## Hacd2 Very-long-chain (3R)-3-hydroxyacyl-CoA dehydratase 2, Mus musculus

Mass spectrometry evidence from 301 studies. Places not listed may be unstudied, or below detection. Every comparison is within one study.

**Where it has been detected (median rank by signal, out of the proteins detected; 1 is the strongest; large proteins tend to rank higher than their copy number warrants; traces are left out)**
cornea — rank 260 of 1100 (1 study)
visceral adipose tissue — rank 720 of 6300 (2 studies, 630 to 800)
subcutaneous adipose tissue — rank 740 of 6200 (2 studies, 630 to 840)
gonadal adipose tissue — rank 880 of 6400 (1 study)
gonadal white adipocytes — rank 1000 of 7600 (1 study)
adipose tissue — rank 980 of 6500 (1 study)
cultured microglia — rank 1000 of 7000 (1 study)
MIN6 cells — rank 1300 of 8300 (1 study)
epididymal white adipose tissue — rank 1100 of 5500 (4 studies, 620 to 2200)
hepatoma cells — rank 1300 of 8600 (1 study)
brown adipose tissue — rank 1100 of 4700 (8 studies, middle half 920 to 1400)
liver-recruited macrophages — rank 1100 of 4600 (1 study)
kidney tubules — rank 1400 of 6100 (2 studies, 1000 to 1700)
hepatocytes — rank 1600 of 6600 (3 studies, 1500 to 2100)
subcutaneous white adipose tissue — rank 1600 of 6100 (3 studies, 1300 to 1800)
astrocytes — rank 1700 of 6200 (1 study)
lung neutrophils — rank 1400 of 4200 (1 study)
sperm — rank 1400 of 4200 (3 studies, 680 to 2100)
MH22a cells — rank 1700 of 6300 (1 study)
prostate — rank 1300 of 3100 (2 studies, 1100 to 1500)
spinal cord stem cell cultures — rank 1600 of 4900 (1 study)
hematopoietic progenitor cells — rank 1900 of 6600 (1 study)
MutuDC cells — rank 2000 of 6400 (1 study)
brain endothelial cells — rank 1800 of 5200 (2 studies, 930 to 2700)
kidney — rank 2000 of 6300 (14 studies, middle half 1800 to 2900)
spinal cord macrophages — rank 2400 of 8400 (1 study)
cardiomyocytes — rank 2000 of 5500 (1 study)
paw skin — rank 2200 of 6900 (2 studies)
bone marrow monocytes — rank 1700 of 4100 (1 study)
right atrium — rank 2000 of 5500 (1 study)
liver — rank 2000 of 5300 (55 studies, middle half 1500 to 2600)
spermatocytes — rank 2300 of 7000 (1 study)
bone marrow neutrophils — rank 1800 of 4000 (3 studies, 1300 to 2000)
Hepa 1-6 cells — rank 2500 of 7800 (1 study)
LM3 cells — rank 2200 of 5800 (1 study)
right ventricle — rank 2000 of 4900 (3 studies, 2000 to 2800)
splenic red pulp macrophages — rank 2300 of 6400 (1 study)
GT1-7 cells — rank 1800 of 3700 (1 study)
aorta — rank 2100 of 4800 (1 study)
Neuro-2a cells — rank 2500 of 6900 (3 studies, 2200 to 4600)
microglia — rank 2500 of 6700 (6 studies, 1300 to 3700)
small intestine — rank 2600 of 6900 (1 study)
gastric epithelial cells — rank 2100 of 4400 (1 study)
left ventricle — rank 2200 of 4900 (4 studies, 1900 to 3400)
testis — rank 2500 of 5900 (7 studies, 870 to 7400)
Hoxb8-derived neutrophils — rank 2100 of 3900 (1 study)
synovial fluid cells — rank 1900 of 3100 (1 study)
lymph node fibroblastic reticular cells — rank 1700 of 2800 (1 study)
alveolar macrophages — rank 2100 of 4000 (1 study)
embryonic fibroblasts — rank 2800 of 6800 (10 studies, middle half 2300 to 4300)
pancreas — rank 2900 of 7400 (2 studies, 1700 to 4200)
NIH-3T3 cells — rank 2700 of 6200 (2 studies, 2500 to 2900)
T cells — rank 2700 of 6100 (3 studies, 2300 to 3900)
RAW264.7 cells — rank 2100 of 3600 (2 studies, 1200 to 2900)
large intestine — rank 3000 of 7300 (1 study)
cortico-hippocampal neurons — rank 2200 of 4000 (1 study)
cortex — rank 2600 of 5400 (2 studies, 2300 to 2900)
cortical astrocytes — rank 2800 of 6500 (1 study)
spinal cord neural stem cells — rank 2600 of 5400 (1 study)
primary neurons — rank 3400 of 9200 (1 study)
forebrain — rank 3100 of 7600 (1 study)
saliva — rank 1800 of 2700 (1 study)
hippocampal neurons — rank 3100 of 7300 (2 studies, 2700 to 3400)
CGR8 cells — rank 2800 of 6000 (1 study)
bone marrow-derived macrophages — rank 2900 of 6300 (5 studies, 2400 to 5300)
natural killer cells — rank 2500 of 4600 (2 studies, 2400 to 2500)
lung tumor — rank 2700 of 5500 (1 study)
embryonic stem cells — rank 2600 of 5200 (12 studies, middle half 2100 to 3200)
induced regulatory T cells — rank 2300 of 3800 (1 study)
stomach — rank 3300 of 7700 (2 studies, 2800 to 3800)
pancreatic islets — rank 3500 of 8500 (2 studies, 1600 to 5400)
cancer-associated fibroblasts — rank 2800 of 5500 (1 study)
heart left ventricle — rank 2700 of 5100 (2 studies, 2300 to 3100)
N9 microglia — rank 3000 of 6300 (1 study)
cardiac outflow tract — rank 3000 of 6200 (1 study)
cerebral cortex — rank 2900 of 5800 (4 studies, 2000 to 4000)
IMG microglial cells — rank 3500 of 7800 (2 studies, 3300 to 3600)
heart — rank 2700 of 4800 (12 studies, middle half 2400 to 3200)
CD8+ T cells — rank 3300 of 6800 (8 studies, middle half 3000 to 4000)
prefrontal cortex — rank 3200 of 6400 (1 study)
intestinal epithelial cells — rank 3400 of 7300 (1 study)
hippocampus — rank 2800 of 5000 (11 studies, middle half 2200 to 3200)
blood progenitor cells — rank 3600 of 8300 (1 study)
B cells — rank 2800 of 5000 (2 studies, 1900 to 3800)
cortical neurons — rank 3400 of 6900 (3 studies, 3000 to 5200)
striatum — rank 3700 of 8300 (2 studies, 2900 to 4500)
BV-2 cells — rank 3400 of 7100 (2 studies, 3200 to 3600)
lung — rank 3700 of 8400 (5 studies, 2700 to 5500)
left atrium — rank 3000 of 5300 (2 studies, 2500 to 3400)
blood myeloid cells — rank 3200 of 6000 (1 study)
brain — rank 3500 of 7400 (11 studies, middle half 2800 to 4500)
retina — rank 3500 of 7300 (3 studies, 2200 to 4600)
thalamus — rank 4000 of 8800 (1 study)
fibroblasts — rank 3400 of 6400 (2 studies, 2800 to 4100)
Hoxb8 progenitor cells — rank 3000 of 4800 (1 study)
dorsal root ganglion — rank 3800 of 7900 (3 studies, 1900 to 3800)
NSC-34 cells — rank 3500 of 6300 (1 study)
C2C12 cells — rank 3700 of 7200 (1 study)
distal colon — rank 3400 of 6000 (1 study)
colon — rank 4100 of 8200 (4 studies, 1800 to 4800)
colon epithelial cells — rank 3400 of 5800 (4 studies, 2100 to 4800)
CD4+ T cells — rank 3800 of 7100 (5 studies, 3200 to 5100)
calvarial osteoblasts — rank 3200 of 4800 (1 study)
spleen — rank 4100 of 7800 (4 studies, 3600 to 4300)
colon epithelium (Mus musculus with Citrobacter rodentium) — rank 3600 of 6300 (1 study)
B16 cells — rank 3500 of 5600 (1 study)
hypothalamus — rank 3900 of 7100 (3 studies, 3300 to 4900)
immortalized bone marrow-derived macrophages — rank 3300 of 5100 (1 study)
sciatic nerve — rank 3700 of 5800 (2 studies, 2800 to 4500)
thoracic aorta — rank 4300 of 7900 (1 study)
glomeruli — rank 4800 of 9700 (1 study)
embryonic cerebral cortex — rank 3800 of 6200 (2 studies, 3500 to 4100)
intestine — rank 3900 of 6200 (2 studies, 2600 to 5100)
proximal colon — rank 3800 of 5900 (1 study)
pancreatic cancer cells — rank 4200 of 7100 (1 study)
LLC cells — rank 3700 of 5500 (1 study)
ileum — rank 3900 of 6100 (1 study)
Ba/F3 cells — rank 3900 of 5700 (1 study)
bone marrow — rank 4600 of 7600 (2 studies, 3100 to 6100)
lymph node T cells — rank 4400 of 7000 (1 study)
B16-F10 cells — rank 4600 of 7400 (1 study)
cytotoxic T cells — rank 4400 of 6800 (3 studies, 3700 to 4600)
Th2 cells — rank 4800 of 7200 (1 study)
kidney glomerulus — rank 5300 of 8800 (1 study)
ML-1 cells — rank 4800 of 7000 (1 study)
activated B cells — rank 5400 of 7800 (2 studies, 4900 to 5900)

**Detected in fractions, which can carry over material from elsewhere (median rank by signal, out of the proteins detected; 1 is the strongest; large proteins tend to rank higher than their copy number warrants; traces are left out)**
adipocytes, extracellular vesicles — rank 91 of 1800 (1 study)
B16-F10 cells, protein aggregates — rank 120 of 1400 (1 study)
brown adipocytes, mitochondria — rank 540 of 3200 (1 study)
bone marrow-derived dendritic cells, phagosomes — rank 660 of 2300 (1 study)
liver, membranes — rank 950 of 3500 (1 study)
GT1-7 cells, light organelle pellet — rank 970 of 3500 (1 study)
liver, post-nuclear supernatant — rank 1100 of 3800 (1 study)
embryonic stem cells, nucleus — rank 1600 of 6700 (1 study)
hippocampus, synaptosomes — rank 1800 of 8100 (1 study)
liver, cytoplasm — rank 1800 of 6600 (1 study)
gonadal white adipocytes, culture medium — rank 1900 of 6900 (1 study)
small intestinal epithelial cells, membranes — rank 1900 of 6400 (1 study)
cerebral cortex, synaptosomes — rank 2200 of 8100 (1 study)

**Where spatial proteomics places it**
endoplasmic reticulum — cortical neurons, primary neurons
endoplasmic reticulum and golgi apparatus — E14TG2a cells

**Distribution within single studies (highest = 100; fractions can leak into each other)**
right atrium 100, left atrium 59, right ventricle 38, left ventricle 23
liver 100, kidney 91, brain 55
cultured microglia 100, BV-2 cells 15, microglia 13
kidney 100, liver 74, brain 34
gonadal adipose tissue 100, subcutaneous white adipose tissue 64, liver 33, kidney 24, down to heart 11
dorsal spinal cord 100, paw skin 71, dorsal root ganglion 33
fractions of neural stem cells: nucleus 100, whole 85, cytosol 35
fractions of 4T1 cells: motile vesicles 100, 2800 g pellet 86, blebbisomes 53, large extracellular vesicles 27, down to small extracellular vesicles 5

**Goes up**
membrane fraction of bone marrow cells from INR leukemic mice co-cultured with bone marrow endothelial cells | Compound 27 Elovl1 inhibitor (7 days) vs vehicle | 1.7-fold (n=3)
crude mitochondrial fraction from brown adipose tissue of adult mice | cold (6 °C) for 7 days vs thermoneutrality (30 °C) | quantified only in cold 7 d (n=3)
primary CD4+ T cells from mice transduced with an empty vector | CD3/CD28 activation for 24 h vs non-stimulated, empty vector | 2-fold (n=4)
primary CD4+ T cells from mice transduced with an empty vector | CD3/CD28 activation for 48 h vs non-stimulated, empty vector | 1.6-fold (n=4)
mouse embryonic fibroblasts and early iPSC colonies during reprogramming with Yamanaka factors | CYLD-deficient vs wild-type, day 3 of reprogramming | 2.1-fold (n=3)
mouse embryonic fibroblasts and early iPSC colonies during reprogramming with Yamanaka factors | CYLD-deficient vs wild-type, day 4 of reprogramming | 2-fold (n=3)
mouse embryonic stem cell-derived gastruloids | 72 h vs 0 h | 2.3-fold (n=3)
neutrophils differentiated from mouse Hoxb8 cells for 4 days vs mouse Hoxb8 cell-derived progenitors, before differentiation | day 4 neutrophils vs day 0 progenitors, control cells | 2.4-fold (n=3)
liver of C57BL/6N-background mice | Apc/Smad4 intestinal cancer cachexia vs wild-type littermates, males | 1.5-fold (n=2)
cytoplasmic fraction of livers from 3-month-old C57BL/6 mice | hepatocyte-specific Atg7 knockout vs control | 2.9-fold
cytoplasmic fraction of livers from 3-month-old C57BL/6 mice | hepatocyte Atg7 knockout with p62 S351A vs control | 2.5-fold
cytoplasmic fraction of livers from 3-month-old C57BL/6 mice | hepatocyte Atg7 knockout with p62 T352A vs control | 2-fold
mouse embryonic fibroblast (MEF) cells | osmotic stress (sucrose 450 mosm/L, 24 h) vs control medium, both mock transfected | 2.7-fold (n=5)
CD11b-positive microglia isolated from cerebrum of mice | APP NL-G-F knock-in vs wild type, 12 months old | 5.5-fold (n=3)
sorted male germ cells from mouse testis | early diplotene vs late pachytene spermatocytes | 56-fold (n=3)
subcutaneous white adipose tissue of male C57BL/6J mice | cold (5 °C) vs thermoneutral (30 °C), 3 weeks | 1.6-fold (n=5)

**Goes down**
primary B cells from mouse lymph nodes | activated vs naive | 1.7-fold (n=3)
CD19+ B cells sorted from lymph nodes of adult C57BL/6 mice | LPS and IL-4 (24 h) vs naive | 1.5-fold (n=3)
B cells purified from lymph nodes of adult C57BL/6 mice | anti-CD40 + IL-4 (40 h) vs naive | 1.7-fold (n=3)
B cells purified from lymph nodes of adult C57BL/6 mice | anti-IgM (40 h) vs naive | 1.7-fold (n=3)
B cells purified from lymph nodes of adult C57BL/6 mice | anti-IgM + anti-CD40 (40 h) vs naive | 2.8-fold (n=3)
B cells purified from lymph nodes of adult C57BL/6 mice | anti-IgM + anti-CD40 + IL-4 (40 h) vs naive | 2.3-fold (n=3)
B cells purified from lymph nodes of adult C57BL/6 mice | anti-IgM + IL-4 (40 h) vs naive | 1.9-fold (n=3)
FACS-sorted blood progenitor cells from mice | GATA-2 -77 enhancer mutant vs wild type | 3.1-fold (n=3)
brown adipose tissue of mice | Emc3 knockout vs floxed control | 2.2-fold (n=3)
mouse E14Tg2a embryonic stem cells | serum/LIF steady state vs 2iL ground state | 2.1-fold (n=3)
mouse embryonic stem cell-derived gastruloids | 120 h vs 0 h | quantified only in 0 h (n=3)
medium conditioned for 24 h by gonadal white adipose tissue adipocytes from high-fat-diet-fed mice | medium from Atg7 knockout adipocytes vs medium from wild type adipocytes, both on high-fat diet | 2-fold (n=4)
NP-40 soluble fraction of left ventricles of 14-17 week old mice | Rbm20 P635L knock-in vs wild type | 1.6-fold (n=6)
NP-40 soluble fraction of left ventricles of 14-17 week old mice | Rbm20 R636Q knock-in vs wild type | 1.5-fold (n=6)
kidney of adult mice | unilateral ureteral obstruction vs sham operation | 2-fold (n=5)
liver of mice | liver-specific Lonp1 knockout vs wild type | 1.6-fold (n=3)
cytoplasmic fraction of livers from 3-month-old C57BL/6 mice | p62 T352A knock-in vs p62 wild type, both with hepatocyte Atg7 knockout | 1.6-fold
liver of adult male CD2F1 mice | C26 tumour-bearing cachexia vs PBS control, both vehicle-treated | 2.9-fold (n=4)
NIH 3T3 mouse fibroblasts embedded in 3D collagen type I matrices | anoxia vs normoxia, both in stiff collagen matrix | 2-fold (n=3)
right ventricle of mice | Pkp2 conditional knockout vs control | 1.6-fold (n=5)
back skin of adult mice | imiquimod with vehicle gel vs vehicle gel only | 1.9-fold (n=6)

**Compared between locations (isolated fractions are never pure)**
extracellular vesicles from mouse 4T1 breast cancer cells | MoVes vs small EVs | 17-fold higher (n=3)
extracellular vesicles from mouse 4T1 breast cancer cells | MoVes vs large EVs | 2.7-fold higher (n=3)
Mus musculus | brain capillary fraction vs whole brain lysate | 2.5-fold higher (n=4)
Mus musculus | dorsal spinal cord vs dorsal root ganglia | 2.7-fold higher (n=6)
Mus musculus | hippocampus vs cerebral cortex | 1.6-fold higher (n=16)
Mus musculus | kidney vs brain | 1.6-fold higher (n=2)
Mus musculus | kidney vs brain | 2.9-fold higher (n=2)
Mus musculus nuclear extract | kidney vs liver, ZT4 | 1.9-fold lower (n=3)
heart tissue of mice | left atrium vs left ventricle | 2.5-fold higher (n=3)
Mus musculus | liver vs brain | 1.8-fold higher (n=2)
Mus musculus | liver vs brain | 2.2-fold higher (n=2)
mouse neural stem cells | nucleus vs cytosol | 2.9-fold higher (n=4)
heart tissue of mice | right atrium vs right ventricle | 2.3-fold higher (n=3)